## Flavobacterium johnsoniae rplV – Large ribosomal subunit protein uL22

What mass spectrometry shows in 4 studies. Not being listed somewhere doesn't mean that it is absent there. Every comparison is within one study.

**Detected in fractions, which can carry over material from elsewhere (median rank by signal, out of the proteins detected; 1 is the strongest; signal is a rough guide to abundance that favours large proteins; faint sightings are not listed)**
cultured cells, outer membrane | rank 35 of 1800 (1 study)
cultured cells, 50S ribosomal subunits | rank 18 of 80 (1 study)
cultured cells, membranes | rank 200 of 1600 (1 study)
cultured cells, soluble fraction | rank 560 of 2400 (1 study)